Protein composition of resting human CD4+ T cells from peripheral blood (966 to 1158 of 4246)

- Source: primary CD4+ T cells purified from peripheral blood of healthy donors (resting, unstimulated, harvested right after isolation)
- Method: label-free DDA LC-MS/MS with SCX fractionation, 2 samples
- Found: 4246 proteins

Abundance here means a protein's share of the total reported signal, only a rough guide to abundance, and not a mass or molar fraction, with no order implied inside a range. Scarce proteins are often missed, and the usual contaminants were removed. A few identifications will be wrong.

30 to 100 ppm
id	name
A0A087WZG4	Rho guanine nucleotide exchange factor 18
A16A1_HUMANAldehydedehydrogenasefamily16	Aldehyde dehydrogenase family 16 member A1
ABHDA_HUMANMycophenolicacidacyl-glucuron	Mycophenolic acid acyl-glucuronide esterase, mitochondrial
ACPH_HUMANAcylamino-acid-releasingenzyme	Acylamino-acid-releasing enzyme
ADA_HUMANAdenosinedeaminase	Adenosine deaminase
AMPD2_HUMANAMPdeaminase2	AMP deaminase 2
ANXA4_HUMANAnnexinA4	Annexin A4
AP1M1_HUMANAP-1complexsubunitmu-1	AP-1 complex subunit mu-1
AP2A2_HUMANAP-2complexsubunitalpha-2	AP-2 complex subunit alpha-2
AP2M1_HUMANAP-2complexsubunitmu	AP-2 complex subunit mu
ARHG6_HUMANRhoguaninenucleotideexchangef	Rho guanine nucleotide exchange factor 6
ARHL2_HUMANADP-riboseglycohydrolaseARH3	ADP-ribose glycohydrolase ARH3
ARP5L_HUMANActin-relatedprotein2/3comple	Actin-related protein 2/3 complex subunit 5-like protein
ATP5E_HUMANATPsynthasesubunitepsilon	ATP synthase subunit epsilon, mitochondrial
ATP5J_HUMANATPsynthase-couplingfactor6	ATP synthase-coupling factor 6, mitochondrial
BAZ1B_HUMANTyrosine-proteinkinaseBAZ1B	Tyrosine-protein kinase BAZ1B
BRX1_HUMANRibosomebiogenesisproteinBRX1h	Ribosome biogenesis protein BRX1 homolog
BZW1_HUMANBasicleucinezipperandW2domain-	Basic leucine zipper and W2 domain-containing protein 1
CD11B_HUMANCyclin-dependentkinase11B	Cyclin-dependent kinase 11B
CD2AP_HUMANCD2-associatedprotein	CD2-associated protein
CD3D_HUMANT-cellsurfaceglycoproteinCD3de	T-cell surface glycoprotein CD3 delta chain
CD4_HUMANT-cellsurfaceglycoproteinCD4	T-cell surface glycoprotein CD4
CDN1B_HUMANCyclin-dependentkinaseinhibit	Cyclin-dependent kinase inhibitor 1B
CGBP1_HUMANCGGtripletrepeat-bindingprote	CGG triplet repeat-binding protein 1
CISD1_HUMANCDGSHiron-sulfurdomain-contai	CDGSH iron-sulfur domain-containing protein 1
CMC1_HUMANCalcium-bindingmitochondrialca	Calcium-binding mitochondrial carrier protein Aralar1
CSK21_HUMANCaseinkinaseIIsubunitalpha	Casein kinase II subunit alpha
CSN4_HUMANCOP9signalosomecomplexsubunit4	COP9 signalosome complex subunit 4
CTBP1_HUMANC-terminal-bindingprotein1	C-terminal-binding protein 1
Cytohesin-1	
DDX18_HUMANATP-dependentRNAhelicaseDDX18	ATP-dependent RNA helicase DDX18
Destrin	
DNJA2_HUMANDnaJhomologsubfamilyAmember2	DnaJ homolog subfamily A member 2
DOCK6_HUMANDedicatorofcytokinesisprotein	Dedicator of cytokinesis protein 6
ECHD1_HUMANEthylmalonyl-CoAdecarboxylase	Ethylmalonyl-CoA decarboxylase
EDC4_HUMANEnhancerofmRNA-decappingprotei	Enhancer of mRNA-decapping protein 4
EDF1_HUMANEndothelialdifferentiation-rel	Endothelial differentiation-related factor 1
EFHD2_HUMANEF-handdomain-containingprote	EF-hand domain-containing protein D2
EIF3H_HUMANEukaryotictranslationinitiati	Eukaryotic translation initiation factor 3 subunit H
EIF3M_HUMANEukaryotictranslationinitiati	Eukaryotic translation initiation factor 3 subunit M
ELNE_HUMANNeutrophilelastase	Neutrophil elastase
EMAL2_HUMANEchinodermmicrotubule-associa	Echinoderm microtubule-associated protein-like 2
Emerin	
ENOG_HUMANGamma-enolase	Gamma-enolase
ERAP2_HUMANEndoplasmicreticulumaminopept	Endoplasmic reticulum aminopeptidase 2
F107B_HUMANProteinFAM107B	Protein FAM107B
FABP5_HUMANFattyacid-bindingprotein5	Fatty acid-binding protein 5
FAS_HUMANFattyacidsynthase	Fatty acid synthase
FEN1_HUMANFlapendonuclease1	Flap endonuclease 1
FHL1_HUMANFourandahalfLIMdomainsprotein1	Four and a half LIM domains protein 1
FKBP4_HUMANPeptidyl-prolylcis-transisome	Peptidyl-prolyl cis-trans isomerase FKBP4
Flotillin-1	
GALM_HUMANAldose1-epimerase	Aldose 1-epimerase
GAR1_HUMANH/ACAribonucleoproteincomplexs	H/ACA ribonucleoprotein complex subunit 1
GBG2_HUMANGuaninenucleotide-bindingprote	Guanine nucleotide-binding protein G(I)/G(S)/G(O) subunit gamma-2
GIMA7_HUMANGTPaseIMAPfamilymember7	GTPase IMAP family member 7
GLO2_HUMANHydroxyacylglutathionehydrolas	Hydroxyacylglutathione hydrolase, mitochondrial
Glycogenin-1	
GSTM1_HUMANGlutathioneS-transferaseMu1	Glutathione S-transferase Mu 1
GSTM3_HUMANGlutathioneS-transferaseMu3	Glutathione S-transferase Mu 3
H14_HUMANHistoneH1.4	Histone H1.4
HDHD2_HUMANHaloaciddehalogenase-likehydr	Haloacid dehalogenase-like hydrolase domain-containing protein 2
HMOX2_HUMANHemeoxygenase2	Heme oxygenase 2
HNRH2_HUMANHeterogeneousnuclearribonucle	Heterogeneous nuclear ribonucleoprotein H2
IF5_HUMANEukaryotictranslationinitiation	Eukaryotic translation initiation factor 5
INT10_HUMANIntegratorcomplexsubunit10	Integrator complex subunit 10
KAD3_HUMANGTP:AMPphosphotransferaseAK3	GTP:AMP phosphotransferase AK3, mitochondrial
KCC2G_HUMANCalcium/calmodulin-dependentp	Calcium/calmodulin-dependent protein kinase type II subunit gamma
KCC4_HUMANCalcium/calmodulin-dependentpr	Calcium/calmodulin-dependent protein kinase type IV
KIF2A_HUMANKinesin-likeproteinKIF2A	Kinesin-like protein KIF2A
LMAN1_HUMANProteinERGIC-53	Protein ERGIC-53
LSM2_HUMANU6snRNA-associatedSm-likeprote	U6 snRNA-associated Sm-like protein LSm2
LYSC_HUMANLysozymeC	Lysozyme C
MAT2B_HUMANMethionineadenosyltransferase	Methionine adenosyltransferase 2 subunit beta
MBNL1_HUMANMuscleblind-likeprotein1	Muscleblind-like protein 1
MCTS2	Malignant T-cell-amplified sequence 2
METK2_HUMANS-adenosylmethioninesynthasei	S-adenosylmethionine synthase isoform type-2
MIC19_HUMANMICOScomplexsubunitMIC19	MICOS complex subunit MIC19
MMSA_HUMANMethylmalonate-semialdehydedeh	Methylmalonate-semialdehyde dehydrogenase [acylating], mitochondrial
MOB1A_HUMANMOBkinaseactivator1A	MOB kinase activator 1A
MPI_HUMANMannose-6-phosphateisomerase	Mannose-6-phosphate isomerase
MRE11_HUMANDouble-strandbreakrepairprote	Double-strand break repair protein MRE11
MRT4_HUMANmRNAturnoverprotein4homolog	mRNA turnover protein 4 homolog
MX1_HUMANInterferon-inducedGTP-bindingpr	Interferon-induced GTP-binding protein Mx1
MX2_HUMANInterferon-inducedGTP-bindingpr	Interferon-induced GTP-binding protein Mx2
NAA15_HUMANN-alpha-acetyltransferase15	N-alpha-acetyltransferase 15, NatA auxiliary subunit
NB5R1_HUMANNADH-cytochromeb5reductase1	NADH-cytochrome b5 reductase 1
NDRG1_HUMANProteinNDRG1	Protein NDRG1
NDUA5_HUMANNADHdehydrogenase[ubiquinone]	NADH dehydrogenase [ubiquinone] 1 alpha subcomplex subunit 5
NDUAA_HUMANNADHdehydrogenase[ubiquinone]	NADH dehydrogenase [ubiquinone] 1 alpha subcomplex subunit 10, mitochondrial
NECP2_HUMANAdaptinear-bindingcoat-associ	Adaptin ear-binding coat-associated protein 2
NEK9_HUMANSerine/threonine-proteinkinase	Serine/threonine-protein kinase Nek9
NIT2_HUMANOmega-amidaseNIT2	Omega-amidase NIT2
NSF1C_HUMANNSFL1cofactorp47	NSFL1 cofactor p47
NSF_HUMANVesicle-fusingATPase	Vesicle-fusing ATPase
NUP50_HUMANNuclearporecomplexproteinNup5	Nuclear pore complex protein Nup50
NUP93_HUMANNuclearporecomplexproteinNup9	Nuclear pore complex protein Nup93
OSBL8_HUMANOxysterol-bindingprotein-rela	Oxysterol-binding protein-related protein 8
PA1B2_HUMANPlatelet-activatingfactoracet	Platelet-activating factor acetylhydrolase IB subunit beta
PABP2_HUMANPolyadenylate-bindingprotein2	Polyadenylate-binding protein 2
Paxillin	
PAXX_HUMANProteinPAXX	Protein PAXX
PCNA_HUMANProliferatingcellnuclearantige	Proliferating cell nuclear antigen
PCNP_HUMANPESTproteolyticsignal-containi	PEST proteolytic signal-containing nuclear protein
PDCD6_HUMANProgrammedcelldeathprotein6	Programmed cell death protein 6
PDXK_HUMANPyridoxalkinase	Pyridoxal kinase
PEBB_HUMANCore-bindingfactorsubunitbeta	Core-binding factor subunit beta
PEPD_HUMANXaa-Prodipeptidase	Xaa-Pro dipeptidase
Pinin	
PITH1_HUMANPITHdomain-containingprotein1	PITH domain-containing protein 1
PK3CD_HUMANPhosphatidylinositol4	Phosphatidylinositol 4,5-bisphosphate 3-kinase catalytic subunit delta isoform
PLPHP_HUMANPyridoxalphosphatehomeostasis	Pyridoxal phosphate homeostasis protein
PPIL3_HUMANPeptidyl-prolylcis-transisome	Peptidyl-prolyl cis-trans isomerase-like 3
PPM1G_HUMANProteinphosphatase1G	Protein phosphatase 1G
PPP6_HUMANSerine/threonine-proteinphosph	Serine/threonine-protein phosphatase 6 catalytic subunit
PR40A_HUMANPre-mRNA-processingfactor40ho	Pre-mRNA-processing factor 40 homolog A
Prosaposin	
PRP31_HUMANU4/U6smallnuclearribonucleopr	U4/U6 small nuclear ribonucleoprotein Prp31
PSD12_HUMAN26Sproteasomenon-ATPaseregula	26S proteasome non-ATPase regulatory subunit 12
PSDE_HUMAN26Sproteasomenon-ATPaseregulat	26S proteasome non-ATPase regulatory subunit 14
PSMD4_HUMAN26Sproteasomenon-ATPaseregula	26S proteasome non-ATPase regulatory subunit 4
PSMD8_HUMAN26Sproteasomenon-ATPaseregula	26S proteasome non-ATPase regulatory subunit 8
PSMD9_HUMAN26Sproteasomenon-ATPaseregula	26S proteasome non-ATPase regulatory subunit 9
PSMF1_HUMANProteasomeinhibitorPI31subuni	Proteasome inhibitor PI31 subunit
PSPC1_HUMANParaspecklecomponent1	Paraspeckle component 1
PTN1_HUMANTyrosine-proteinphosphatasenon	Tyrosine-protein phosphatase non-receptor type 1
PTPA_HUMANSerine/threonine-proteinphosph	Serine/threonine-protein phosphatase 2A activator
RAB8B_HUMANRas-relatedproteinRab-8B	Ras-related protein Rab-8B
RAD21_HUMANDouble-strand-breakrepairprot	Double-strand-break repair protein rad21 homolog
RAE1L_HUMANmRNAexportfactor	mRNA export factor
RAP1A_HUMANRas-relatedproteinRap-1A	Ras-related protein Rap-1A
RAP2C_HUMANRas-relatedproteinRap-2c	Ras-related protein Rap-2c
RBBP7_HUMANHistone-bindingproteinRBBP7	Histone-binding protein RBBP7
RBM12_HUMANRNA-bindingprotein12	RNA-binding protein 12
RBM4_HUMANRNA-bindingprotein4	RNA-binding protein 4
RCC1_HUMANRegulatorofchromosomecondensat	Regulator of chromosome condensation
RHG30_HUMANRhoGTPase-activatingprotein30	Rho GTPase-activating protein 30
RIPR2_HUMANRhofamily-interactingcellpola	Rho family-interacting cell polarization regulator 2
RNPS1_HUMANRNA-bindingproteinwithserine-	RNA-binding protein with serine-rich domain 1
RO60_HUMAN60kDaSS-A/Roribonucleoprotein	60 kDa SS-A/Ro ribonucleoprotein
ROAA_HUMANHeterogeneousnuclearribonucleo	Heterogeneous nuclear ribonucleoprotein A/B
RPB1_HUMANDNA-directedRNApolymeraseIIsub	DNA-directed RNA polymerase II subunit RPB1
RU1C_HUMANU1smallnuclearribonucleoprotei	U1 small nuclear ribonucleoprotein C
RU2A_HUMANU2smallnuclearribonucleoprotei	U2 small nuclear ribonucleoprotein A
RUXE_HUMANSmallnuclearribonucleoproteinE	Small nuclear ribonucleoprotein E
SBDS_HUMANRibosomematurationproteinSBDS	Ribosome maturation protein SBDS
SC23A_HUMANProteintransportproteinSec23A	Protein transport protein Sec23A
SC24C_HUMANProteintransportproteinSec24C	Protein transport protein Sec24C
SCOT1_HUMANSuccinyl-CoA:3-ketoacidcoenzy	Succinyl-CoA:3-ketoacid coenzyme A transferase 1, mitochondrial
SEH1_HUMANNucleoporinSEH1	Nucleoporin SEH1
SF01_HUMANSplicingfactor1	Splicing factor 1
SIN3A_HUMANPairedamphipathichelixprotein	Paired amphipathic helix protein Sin3a
SMAP2_HUMANStromalmembrane-associatedpro	Stromal membrane-associated protein 2
SNR40_HUMANU5smallnuclearribonucleoprote	U5 small nuclear ribonucleoprotein 40 kDa protein
SNUT2_HUMANU4/U6.U5tri-snRNP-associatedp	U4/U6.U5 tri-snRNP-associated protein 2
SNX2_HUMANSortingnexin-2	Sorting nexin-2
SON_HUMANProteinSON	Protein SON
SPB6_HUMANSerpinB6	Serpin B6
SPCS2_HUMANSignalpeptidasecomplexsubunit	Signal peptidase complex subunit 2
SR140_HUMANU2snRNP-associatedSURPmotif-c	U2 snRNP-associated SURP motif-containing protein
SRRM1_HUMANSerine/argininerepetitivematr	Serine/arginine repetitive matrix protein 1
SRSF6_HUMANSerine/arginine-richsplicingf	Serine/arginine-rich splicing factor 6
STAG2_HUMANCohesinsubunitSA-2	Cohesin subunit SA-2
Stathmin	
STK38_HUMANSerine/threonine-proteinkinas	Serine/threonine-protein kinase 38
STRAP_HUMANSerine-threoninekinaserecepto	Serine-threonine kinase receptor-associated protein
SUCB1_HUMANSuccinate--CoAligase[ADP-form	Succinate--CoA ligase
SYCC_HUMANCysteine--tRNAligase	Cysteine--tRNA ligase, cytoplasmic
SYIC_HUMANIsoleucine--tRNAligase	Isoleucine--tRNA ligase, cytoplasmic
TF65_HUMANTranscriptionfactorp65	Transcription factor p65
TMEDA_HUMANTransmembraneemp24domain-cont	Transmembrane emp24 domain-containing protein 10
TMX1_HUMANThioredoxin-relatedtransmembra	Thioredoxin-related transmembrane protein 1
TR112_HUMANMultifunctionalmethyltransfer	Multifunctional methyltransferase subunit TRM112-like protein
TRXR1_HUMANThioredoxinreductase1	Thioredoxin reductase 1, cytoplasmic
TXD17_HUMANThioredoxindomain-containingp	Thioredoxin domain-containing protein 17
TXNL1_HUMANThioredoxin-likeprotein1	Thioredoxin-like protein 1
TXTP_HUMANTricarboxylatetransportprotein	Tricarboxylate transport protein, mitochondrial
U2AF5_HUMANSplicingfactorU2AF35kDasubuni	Splicing factor U2AF 35 kDa subunit-like protein
UB2D3_HUMANUbiquitin-conjugatingenzymeE2	Ubiquitin-conjugating enzyme E2 D3
UBA3_HUMANNEDD8-activatingenzymeE1cataly	NEDD8-activating enzyme E1 catalytic subunit
Ubiquilin-1	
UFL1_HUMANE3UFM1-proteinligase1	E3 UFM1-protein ligase 1
ULA1_HUMANNEDD8-activatingenzymeE1regula	NEDD8-activating enzyme E1 regulatory subunit
UN13D_HUMANProteinunc-13homologD	Protein unc-13 homolog D
USO1_HUMANGeneralvesiculartransportfacto	General vesicular transport factor p115
VAMP5_HUMANVesicle-associatedmembranepro	Vesicle-associated membrane protein 5
VAT1_HUMANSynapticvesiclemembraneprotein	Synaptic vesicle membrane protein VAT-1 homolog
VATA_HUMANV-typeprotonATPasecatalyticsub	V-type proton ATPase catalytic subunit A
WBP11_HUMANWWdomain-bindingprotein11	WW domain-binding protein 11
ZN207_HUMANBUB3-interactingandGLEBSmotif	BUB3-interacting and GLEBS motif-containing protein ZNF207
ZN512_HUMANZincfingerprotein512	Zinc finger protein 512
ZNF22_HUMANZincfingerprotein22	Zinc finger protein 22
ZRAB2_HUMANZincfingerRan-bindingdomain-c	Zinc finger Ran-binding domain-containing protein 2